Tb927.5.940 NADH-dependent fumarate reductase, putative, Trypanosoma brucei

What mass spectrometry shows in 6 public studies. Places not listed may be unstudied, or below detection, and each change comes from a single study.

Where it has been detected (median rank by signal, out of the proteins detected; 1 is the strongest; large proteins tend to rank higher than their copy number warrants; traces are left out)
cultured cells  rank 1300 of 3700 (4 studies, 990 to 1500)

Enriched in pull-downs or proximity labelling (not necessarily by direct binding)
CARP3-BirA* proximity labelling vs control, in streptavidin pull-downs from Trypanosoma brucei bloodstream forms: quantified only in CARP3-BirA* (n=3)
TbVPS23 pull-down vs untagged control pull-down, in anti-GFP pull-downs from cryomilled Trypanosoma brucei cells: 2.6-fold (n=2)